Tryptophan metabolites in fasting serum of adults on a standardized diet

Adults in a diet trial ate a standardized isocaloric diet, modeled on average American macronutrient intake, for four weeks to keep their weight stable. Serum was then drawn after a 12-hour fast and a targeted LC-MS panel measured metabolites of tryptophan. These come from two main routes: the host kynurenine pathway (kynurenine, kynurenic acid) and gut-bacterial conversion of tryptophan to indoles (indole-3-propionic, -acetic, -lactic acid and indole-3-carboxaldehyde).

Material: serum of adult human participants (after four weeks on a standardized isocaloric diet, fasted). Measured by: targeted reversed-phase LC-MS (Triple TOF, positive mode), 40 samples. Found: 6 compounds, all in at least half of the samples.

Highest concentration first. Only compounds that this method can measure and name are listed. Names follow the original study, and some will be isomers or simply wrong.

| Rank | Metabolite |
| --- | --- |
| 1 | Indole-3-propionic acid |
| 2 | Indole-3-acetic acid |
| 3 | Kynurenine |
| 4 | Indole-3-lactic acid |
| 5 | Indole-3-carboxaldehyde |
| 6 | Kynurenic acid |

Indole-3-propionic acid, which is made only by gut bacteria, ranks alongside indole-3-acetic acid and the host metabolite kynurenine at the top of the panel. Kynurenic acid, a downstream product of kynurenine, is far lower.